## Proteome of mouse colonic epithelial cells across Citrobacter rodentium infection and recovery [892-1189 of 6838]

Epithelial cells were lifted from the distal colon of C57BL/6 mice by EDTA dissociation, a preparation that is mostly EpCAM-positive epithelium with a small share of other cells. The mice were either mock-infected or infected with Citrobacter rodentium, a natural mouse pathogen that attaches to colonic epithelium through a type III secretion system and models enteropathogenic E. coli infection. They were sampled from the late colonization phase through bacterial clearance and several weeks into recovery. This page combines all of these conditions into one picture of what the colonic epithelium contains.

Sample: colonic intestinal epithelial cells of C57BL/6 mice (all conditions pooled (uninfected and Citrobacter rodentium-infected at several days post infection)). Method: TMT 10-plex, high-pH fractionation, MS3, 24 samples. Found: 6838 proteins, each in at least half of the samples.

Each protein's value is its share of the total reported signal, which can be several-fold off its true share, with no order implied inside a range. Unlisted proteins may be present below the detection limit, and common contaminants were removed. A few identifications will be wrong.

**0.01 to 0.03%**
* Aacs, Acetoacetyl-CoA synthetase [Q9D2R0]
* Aadac, Arylacetamide deacetylase [Q99PG0]
* Abce1, ATP-binding cassette sub-family E member 1 [P61222]
* Ablim1, Actin-binding LIM protein 1 [Q8K4G5]
* Abr, Active breakpoint cluster region-related protein [Q5SSL4]
* Acaca, Acetyl-CoA carboxylase 1 [Q5SWU9]
* Acbd3, Golgi resident protein GCP60 [Q8BMP6]
* Acsl1, Long-chain-fatty-acid--CoA ligase 1 [P41216]
* Acsl3, Fatty acid CoA ligase Acsl3 [Q9CZW4]
* Acsl5, Long-chain-fatty-acid--CoA ligase 5 [Q8JZR0]
* Acss1, Acetyl-coenzyme A synthetase 2-like, mitochondrial [Q99NB1]
* Acy1, Aminoacylase-1 [Q99JW2]
* Add1, Alpha-adducin [Q9QYC0]
* Adgrg7, Adhesion G-protein coupled receptor G7 [Q8BM96]
* Adh5, Alcohol dehydrogenase class-3 [P28474]
* Ahctf1, Protein ELYS [Q8CJF7]
* Akap1, A-kinase anchor protein 1, mitochondrial [O08715]
* Akr1b1, Aldo-keto reductase family 1 member B1 [P45376]
* Alcam, CD166 antigen [Q61490]
* Aldh5a1, Succinate-semialdehyde dehydrogenase, mitochondrial [Q8BWF0]
* Ankfy1, Rabankyrin-5 [Q810B6]
* Ano1, Anoctamin-1 [Q8BHY3]
* Anp32a, Acidic leucine-rich nuclear phosphoprotein 32 family member A [O35381]
* Ap2m1, AP-2 complex subunit mu [P84091]
* Apeh, Acylamino-acid-releasing enzyme [Q8R146]
* Arfgap3, ADP-ribosylation factor GTPase-activating protein 3 [Q9D8S3]
* Arfgef1, Brefeldin A-inhibited guanine nucleotide-exchange protein 1 [G3X9K3]
* Arhgap1, Rho GTPase-activating protein 1 [Q5FWK3]
* Arhgdia, Rho GDP-dissociation inhibitor 1 [Q99PT1]
* Arhgef16, Rho guanine nucleotide exchange factor 16 [Q3U5C8]
* As3mt, Arsenite methyltransferase [Q91WU5]
* Asah1, Acid ceramidase [Q9WV54]
* Asph, Aspartyl/asparaginyl beta-hydroxylase [Q8BSY0]
* Atad1, Outer mitochondrial transmembrane helix translocase [Q9D5T0]
* Atl3, Atlastin-3 [Q91YH5]
* Atp5mg, ATP synthase F(0) complex subunit g, mitochondrial [Q9CPQ8]
* Atp6v1c1, V-type proton ATPase subunit C 1 [Q9Z1G3]
* Atp7a, Copper-transporting ATPase 1 [Q64430]
* B3gnt7, UDP-GlcNAc:betaGal beta-1,3-N-acetylglucosaminyltransferase 7 [Q8K0J2]
* Baz1b, Tyrosine-protein kinase BAZ1B [Q9Z277]
* Blmh, Bleomycin hydrolase [Q8R016]
* Brd4, Bromodomain-containing protein 4 [Q9ESU6]
* Bzw1, eIF5-mimic protein 2 [Q9CQC6]
* C1galt1, Glycoprotein-N-acetylgalactosamine 3-beta-galactosyltransferase 1 [Q9JJ06]
* C3, Complement C3 [P01027]
* Ca4, Carbonic anhydrase 4 [Q64444]
* Capn5, Calpain-5 [O08688]
* Capza1, F-actin-capping protein subunit alpha-1 [P47753]
* Casp7, Caspase-7 [P97864]
* Cbx3, Chromobox protein homolog 3 [P23198]
* Cd177, CD177 antigen [Q8R2S8]
* Cdhr5, Cadherin-related family member 5 [Q8VHF2]
* Ces2a, Pyrethroid hydrolase Ces2a [Q8QZR3]
* Cherp, Calcium homeostasis endoplasmic reticulum protein [Q8CGZ0]
* Ckb, Creatine kinase B-type [Q04447]
* Clcn2, Chloride channel protein 2 [Q9R0A1]
* Clic5, Chloride intracellular channel protein 5 [Q8BXK9]
* Clptm1, Putative lipid scramblase CLPTM1 [Q8VBZ3]
* Clpx, ATP-dependent clpX-like chaperone, mitochondrial [Q9JHS4]
* Cluh, Clustered mitochondria protein homolog [Q5SW19]
* Cobl, Protein cordon-bleu [Q5NBX1]
* Coro1b, Coronin-1B [Q9WUM3]
* Coro2a, Coronin-2A [Q8C0P5]
* Cpsf6, Cleavage and polyadenylation specificity factor subunit 6 [Q6NVF9]
* Crat, Carnitine O-acetyltransferase [P47934]
* Cse1l, Exportin-2 [Q9ERK4]
* Csnk2a1, Casein kinase II subunit alpha [Q60737]
* Ctsz, Cathepsin Z [Q9WUU7]
* Cyb5a, Cytochrome b5 [P56395]
* Cyp2s1, Cytochrome P450 2S1 [Q9DBX6]
* Cyp51a1, Lanosterol 14-alpha demethylase [Q8K0C4]
* Ddah1, N(G),N(G)-dimethylarginine dimethylaminohydrolase 1 [Q9CWS0]
* Dglucy, D-glutamate cyclase, mitochondrial [Q8BH86]
* Dhrs4, Dehydrogenase/reductase SDR family member 4 [Q99LB2]
* Dido1, Death-inducer obliterator 1 [Q8C9B9]
* Dnajc7, DnaJ homolog subfamily C member 7 [Q9QYI3]
* Dnm2, Dynamin-2 [P39054]
* Dnmt1, DNA (cytosine-5)-methyltransferase 1 [P13864]
* Dock1, Dedicator of cytokinesis protein 1 [Q8BUR4]
* Dpep1, Dipeptidase 1 [P31428]
* Dpysl2, Dihydropyrimidinase-related protein 2 [O08553]
* Dst, Dystonin [Q91ZU6]
* Dync1li2, Cytoplasmic dynein 1 light intermediate chain 2 [Q6PDL0]
* Eif2a, Eukaryotic translation initiation factor 2A [Q8BJW6]
* Eif2s1, Eukaryotic translation initiation factor 2 subunit 1 [Q6ZWX6]
* Eif3h, Eukaryotic translation initiation factor 3 subunit H [Q91WK2]
* Eif3i, Eukaryotic translation initiation factor 3 subunit I [Q9QZD9]
* Eif4a1, Eukaryotic initiation factor 4A-I [P60843]
* Eif4b, Eukaryotic translation initiation factor 4B [Q8BGD9]
* Elapor1, Endosome/lysosome-associated apoptosis and autophagy regulator 1 [A2AFS3]
* Elavl1, ELAV-like protein 1 [P70372]
* Endod1, Endonuclease domain-containing 1 protein [Q8C522]
* Entpd5, Ectonucleoside triphosphate diphosphohydrolase 5 [Q9WUZ9]
* Eps15l1, Epidermal growth factor receptor substrate 15-like 1 [Q60902]
* Erh, Enhancer of rudimentary homolog [P84089]
* Ermp1, Endoplasmic reticulum metallopeptidase 1 [Q3UVK0]
* Ero1a, ERO1-like protein alpha [Q8R180]
* Fabp2, Fatty acid-binding protein, intestinal [P55050]
* Faf2, FAS-associated factor 2 [Q3TDN2]
* Fam234a, Protein FAM234A [Q8C0Z1]
* Fam3b, Protein FAM3B [Q9D309]
* Fam83h, Protein FAM83H [Q148V8]
* Farsb, Phenylalanine--tRNA ligase beta subunit [Q9WUA2]
* Fbp2, Fructose-1,6-bisphosphatase isozyme 2 [P70695]
* Fech, Ferrochelatase, mitochondrial [P22315]
* Fn1, Fibronectin [P11276]
* Fndc3a, Fibronectin type-III domain-containing protein 3A [Q8BX90]
* Fubp1, Far upstream element-binding protein 1 [Q91WJ8]
* Fut8, Alpha-(1,6)-fucosyltransferase [Q9WTS2]
* G6pdx, Glucose-6-phosphate 1-dehydrogenase X [Q00612]
* Gak, Cyclin-G-associated kinase [Q99KY4]
* Gale, UDP-glucose 4-epimerase [Q8R059]
* Galnt12, Polypeptide N-acetylgalactosaminyltransferase 12 [Q8BGT9]
* Galnt4, Polypeptide N-acetylgalactosaminyltransferase 4 [O08832]
* Gart, Trifunctional purine biosynthetic protein adenosine-3 [Q64737]
* Gatad2a, Transcriptional repressor p66 alpha [Q8CHY6]
* Ggh, Gamma-glutamyl hydrolase [Q9Z0L8]
* Gk, Glycerol kinase [Q64516]
* Glo1, Lactoylglutathione lyase [Q9CPU0]
* Glrx3, Glutaredoxin-3 [Q9CQM9]
* Gmps, GMP synthase [glutamine-hydrolyzing] [Q3THK7]
* Gng12, Guanine nucleotide-binding protein G(I)/G(S)/G(O) subunit gamma-12 [Q9DAS9]
* Golim4, Golgi integral membrane protein 4 [Q8BXA1]
* Golph3l, Golgi phosphoprotein 3-like [Q8R088]
* Got1, Aspartate aminotransferase, cytoplasmic [P05201]
* Gpd1l, Glycerol-3-phosphate dehydrogenase 1-like protein [Q3ULJ0]
* Gstm2, Glutathione S-transferase Mu 2 [P15626]
* Gucy2c, Guanylyl cyclase C [Q3UWA6]
* Gvin1, Interferon-induced very large GTPase 1 [Q80SU7]
* Hexb, Beta-hexosaminidase subunit beta [P20060]
* Hgs, Hepatocyte growth factor-regulated tyrosine kinase substrate [Q99LI8]
* Hibch, 3-hydroxyisobutyryl-CoA hydrolase, mitochondrial [Q8QZS1]
* Hmox2, Heme oxygenase 2 [O70252]
* Hsd17b10, 3-hydroxyacyl-CoA dehydrogenase type-2 [O08756]
* Hsd17b2, Estradiol 17-beta-dehydrogenase 2 [P51658]
* Ilf2, Interleukin enhancer-binding factor 2 [Q9CXY6]
* Ilf3, Interleukin enhancer-binding factor 3 [Q9Z1X4]
* Itgav, Integrin alpha-V [P43406]
* L1cam, Neural cell adhesion molecule L1 [P11627]
* Larp1, La-related protein 1 [Q6ZQ58]
* Lbr, Delta(14)-sterol reductase LBR [Q3U9G9]
* Lman1, Protein ERGIC-53 [Q9D0F3]
* Lrpap1, Alpha-2-macroglobulin receptor-associated protein [P55302]
* Lrrc47, Leucine-rich repeat-containing protein 47 [Q505F5]
* Ltf, Lactotransferrin [P08071]
* M6pr, Cation-dependent mannose-6-phosphate receptor [P24668]
* Mapk3, Mitogen-activated protein kinase 3 [Q63844]
* Marcks, Myristoylated alanine-rich C-kinase substrate [P26645]
* Mark2, Serine/threonine-protein kinase MARK2 [Q05512]
* Mat2a, S-adenosylmethionine synthase isoform type-2 [Q3THS6]
* Mccc1, Methylcrotonoyl-CoA carboxylase subunit alpha, mitochondrial [Q99MR8]
* Mccc2, Methylcrotonoyl-CoA carboxylase beta chain, mitochondrial [Q3ULD5]
* Mcm3, DNA replication licensing factor MCM3 [P25206]
* Mgat4c, Alpha-1,3-mannosyl-glycoprotein 4-beta-N-acetylglucosaminyltransferase C [Q9D306]
* Micall2, MICAL-like protein 2 [Q3TN34]
* Micu1, Calcium uptake protein 1, mitochondrial [Q8VCX5]
* Mta2, Metastasis-associated protein MTA2 [Q9R190]
* Mtatp8, ATP synthase F(0) complex subunit 8 [P03930]
* Mtrex, Exosome RNA helicase MTR4 [Q9CZU3]
* Myl12b, Myosin regulatory light chain 12B [Q3THE2]
* Mylk, Myosin light chain kinase, smooth muscle [Q6PDN3]
* Nampt, Nicotinamide phosphoribosyltransferase [Q99KQ4]
* Napa, Alpha-soluble NSF attachment protein [Q9DB05]
* Napg, Gamma-soluble NSF attachment protein [Q9CWZ7]
* Nasp, Nuclear autoantigenic sperm protein [Q99MD9]
* Ndufa12, NADH dehydrogenase [ubiquinone] 1 alpha subcomplex subunit 12 [Q7TMF3]
* Ndufb10, NADH dehydrogenase [ubiquinone] 1 beta subcomplex subunit 10 [Q9DCS9]
* Ndufb11, NADH dehydrogenase [ubiquinone] 1 beta subcomplex subunit 11, mitochondrial [O09111]
* Ndufc2, NADH dehydrogenase [ubiquinone] 1 subunit C2 [Q9CQ54]
* Ndufs8, NADH dehydrogenase [ubiquinone] iron-sulfur protein 8, mitochondrial [Q8K3J1]
* Nfs1, Cysteine desulfurase [Q9Z1J3]
* Niban2, Protein Niban 2 [Q8R1F1]
* Nln, Neurolysin, mitochondrial [Q91YP2]
* Nlrp6, NACHT, LRR and PYD domains-containing protein 6 [Q91WS2]
* Nme2, Nucleoside diphosphate kinase B [Q01768]
* Nop58, Nucleolar protein 58 [Q6DFW4]
* Npc2, NPC intracellular cholesterol transporter 2 [Q9Z0J0]
* Nsdhl, Sterol-4-alpha-carboxylate 3-dehydrogenase, decarboxylating [Q9R1J0]
* Nsun2, RNA cytosine C(5)-methyltransferase NSUN2 [Q1HFZ0]
* Nucb2, Nucleobindin-2 [P81117]
* Nup107, Nuclear pore complex protein Nup107 [Q8BH74]
* Nup133, Nuclear pore complex protein Nup133 [Q8R0G9]
* Nup50, Nuclear pore complex protein Nup50 [Q9JIH2]
* Ociad2, OCIA domain-containing protein 2 [Q9D8W7]
* Otc, Ornithine transcarbamylase, mitochondrial [P11725]
* Pak1, Serine/threonine-protein kinase PAK 1 [O88643]
* Park7, Parkinson disease protein 7 homolog [Q99LX0]
* Parp1, Poly [ADP-ribose] polymerase 1 [P11103]
* Pcbp1, Poly(rC)-binding protein 1 [P60335]
* Pfkl, ATP-dependent 6-phosphofructokinase, liver type [P12382]
* Picalm, Phosphatidylinositol-binding clathrin assembly protein [Q7M6Y3]
* Pitpna, Phosphatidylinositol transfer protein alpha isoform [P53810]
* Plin3, Perilipin-3 [Q9DBG5]
* Pmpcb, Mitochondrial-processing peptidase subunit beta [Q9CXT8]
* Pnn, Pinin [O35691]
* Pnp, Purine nucleoside phosphorylase [P23492]
* Polr2b, DNA-directed RNA polymerase II subunit RPB2 [Q8CFI7]
* Ppm1g, Protein phosphatase 1G [Q61074]
* Prom1, Prominin-1 [O54990]
* Prpf4, U4/U6 small nuclear ribonucleoprotein Prp4 [Q9DAW6]
* Prpf6, Pre-mRNA-processing factor 6 [Q91YR7]
* Prrc2a, Protein PRRC2A [Q7TSC1]
* Psma3, Proteasome subunit alpha type-3 [O70435]
* Psma5, Proteasome subunit alpha type-5 [Q9Z2U1]
* Ptges3, Prostaglandin E synthase 3 [Q9R0Q7]
* Puf60, Poly(U)-binding-splicing factor PUF60 [Q3UEB3]
* Pxn, Paxillin [Q8VI36]
* Q91V76, Ester hydrolase C11orf54 homolog
* Q91Z58, Uncharacterized protein C6orf132 homolog
* Rab18, Ras-related protein Rab-18 [P35293]
* Rai14, Ankycorbin [Q9EP71]
* Rars2, Probable arginine--tRNA ligase, mitochondrial [Q3U186]
* Rbm39, RNA-binding protein 39 [Q8VH51]
* Rcc1, Regulator of chromosome condensation [Q8VE37]
* Relch, RAB11-binding protein RELCH [Q148V7]
* Rock1, Rho-associated protein kinase 1 [P70335]
* Rpl10, Large ribosomal subunit protein uL16 [Q6ZWV3]
* Rpl11, Large ribosomal subunit protein uL5 [Q9CXW4]
* Rpl24, Large ribosomal subunit protein eL24 [Q8BP67]
* Rpl26, Large ribosomal subunit protein uL24 [P61255]
* Rpl27, Large ribosomal subunit protein eL27 [P61358]
* Rpl27a, Large ribosomal subunit protein uL15 [P14115]
* Rpl28, Large ribosomal subunit protein eL28 [P41105]
* Rpl30, Large ribosomal subunit protein eL30 [P62889]
* Rpl32, Large ribosomal subunit protein eL32 [P62911]
* Rpl38, Large ribosomal subunit protein eL38 [Q9JJI8]
* Rpl9, Large ribosomal subunit protein uL6 [P51410]
* Rps15, Small ribosomal subunit protein uS19 [P62843]
* Rps15a, Small ribosomal subunit protein uS8 [P62245]
* Rps16, Small ribosomal subunit protein uS9 [P14131]
* Rps17, Small ribosomal subunit protein eS17 [P63276]
* Rps5, Small ribosomal subunit protein uS7 [P97461]
* Safb, Scaffold attachment factor B1 [D3YXK2]
* Samd9l, Sterile alpha motif domain-containing protein 9-like [Q69Z37]
* Samm50, Sorting and assembly machinery component 50 homolog [Q8BGH2]
* Sart1, U4/U6.U5 tri-snRNP-associated protein 1 [Q9Z315]
* Satb2, DNA-binding protein SATB2 [Q8VI24]
* Scrib, Protein scribble homolog [Q80U72]
* Sec22b, Vesicle-trafficking protein SEC22b [O08547]
* Sec23a, Protein transport protein Sec23A [Q01405]
* Sec23ip, SEC23-interacting protein [Q6NZC7]
* Septin7, Septin-7 [O55131]
* Septin9, Septin-9 [Q80UG5]
* Sgpl1, Sphingosine-1-phosphate lyase 1 [Q8R0X7]
* Shroom3, Protein Shroom3 [Q9QXN0]
* Shtn1, Shootin-1 [Q8K2Q9]
* Sin3a, Paired amphipathic helix protein Sin3a [Q60520]
* Slc12a7, Solute carrier family 12 member 7 [Q9WVL3]
* Slc25a20, Mitochondrial carnitine/acylcarnitine carrier protein [Q9Z2Z6]
* Slc27a4, Long-chain fatty acid transport protein 4 [Q91VE0]
* Slc4a7, Sodium bicarbonate cotransporter 3 [Q8BTY2]
* Smarca4, SWI/SNF-related matrix-associated actin-dependent regulator of chromatin subfamily A member 4 [Q3TKT4]
* Smc4, Structural maintenance of chromosomes protein 4 [Q8CG47]
* Smchd1, Structural maintenance of chromosomes flexible hinge domain-containing protein 1 [Q6P5D8]
* Smpd3, Sphingomyelin phosphodiesterase 3 [Q9JJY3]
* Snw1, SNW domain-containing protein 1 [Q9CSN1]
* Sorl1, Sortilin-related receptor [O88307]
* Sptlc2, Serine palmitoyltransferase 2 [P97363]
* Srp68, Signal recognition particle subunit SRP68 [Q8BMA6]
* Srprb, Signal recognition particle receptor subunit beta [P47758]
* St3gal4, CMP-N-acetylneuraminate-beta-galactosamide-alpha-2,3-sialyltransferase 4 [Q91Y74]
* Strap, Serine-threonine kinase receptor-associated protein [Q9Z1Z2]
* Sugt1, Protein SGT1 homolog [Q9CX34]
* Sult1d1, Sulfotransferase 1 family member D1 [Q3UZZ6]
* Supt16h, FACT complex subunit SPT16 [Q920B9]
* Supt5h, Transcription elongation factor SPT5 [O55201]
* Syap1, Synapse-associated protein 1 [Q9D5V6]
* Taok3, Serine/threonine-protein kinase TAO3 [Q8BYC6]
* Tap1, Antigen peptide transporter 1 [P21958]
* Tfam, Transcription factor A, mitochondrial [P40630]
* Tgm2, Protein-glutamine gamma-glutamyltransferase 2 [P21981]
* Tjp3, Tight junction protein ZO-3 [Q9QXY1]
* Tmcc3, Transmembrane and coiled-coil domain protein 3 [Q8R310]
* Tmem43, Transmembrane protein 43 [Q9DBS1]
* Tmt1b, Thiol S-methyltransferase TMT1B [Q9DD20]
* Top2a, DNA topoisomerase 2-alpha [Q01320]
* Tor1aip1, Torsin-1A-interacting protein 1 [Q921T2]
* Tpm1, Tropomyosin alpha-1 chain [P58771]
* Trim25, E3 ubiquitin/ISG15 ligase TRIM25 [Q61510]
* Trip12, E3 ubiquitin-protein ligase TRIP12 [G5E870]
* Tsfm, Elongation factor Ts, mitochondrial [Q9CZR8]
* Tubb5, Tubulin beta-5 chain [P99024]
* Txnrd1, Thioredoxin reductase 1, cytoplasmic [Q9JMH6]
* U2surp, U2 snRNP-associated SURP motif-containing protein [Q6NV83]
* Uba2, SUMO-activating enzyme subunit 2 [Q9Z1F9]
* Ube2l3, Ubiquitin-conjugating enzyme E2 L3 [P68037]
* Ube2n, Ubiquitin-conjugating enzyme E2 N [P61089]
* Ufl1, E3 UFM1-protein ligase 1 [Q8CCJ3]
* Uqcrh, Cytochrome b-c1 complex subunit 6, mitochondrial [P99028]
* Usp14, Ubiquitin carboxyl-terminal hydrolase 14 [Q9JMA1]
* Usp5, Ubiquitin carboxyl-terminal hydrolase 5 [P56399]
* Wbp11, WW domain-binding protein 11 [Q923D5]
* Xpnpep1, Xaa-Pro aminopeptidase 1 [Q6P1B1]
* Xrn2, 5'-3' exoribonuclease 2 [Q9DBR1]
* Zc3h11a, Zinc finger CCCH domain-containing protein 11A [Q6NZF1]
* Zc3h15, Zinc finger CCCH domain-containing protein 15 [Q3TIV5]
* Zc3h18, Zinc finger CCCH domain-containing protein 18 [Q0P678]
* Zdhhc13, Palmitoyltransferase ZDHHC13 [Q9CWU2]